PCF11, Protein PCF11, Saccharomyces cerevisiae [P39081]

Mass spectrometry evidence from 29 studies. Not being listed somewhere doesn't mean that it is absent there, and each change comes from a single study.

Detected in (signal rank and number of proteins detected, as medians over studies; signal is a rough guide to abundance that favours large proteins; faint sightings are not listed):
cultured cells | no. 1900 of 3800 (26 studies, middle half 1600 to 2300)

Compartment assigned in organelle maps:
nucleus | yeast cells

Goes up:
8 mM DTT (2 h) vs untreated — whole-cell homogenate of Saccharomyces cerevisiae (strain SSY122) cells grown in SCD medium — 1.6x (n=3)

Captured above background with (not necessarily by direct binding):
microcystin-LR beads (rapamycin-treated cells) vs empty beads — pull-downs from Saccharomyces cerevisiae cell lysates — 2.1x (n=3)
microcystin-LR beads (exponentially growing cells) vs empty beads — pull-downs from Saccharomyces cerevisiae cell lysates — 2x (n=3)
DestniID-Odc1 proximity labeling vs empty-vector control — streptavidin pull-downs of desthiobiotin-labeled proteins from Saccharomyces cerevisiae cells — quantified only in DestniID-Odc1 (n=3)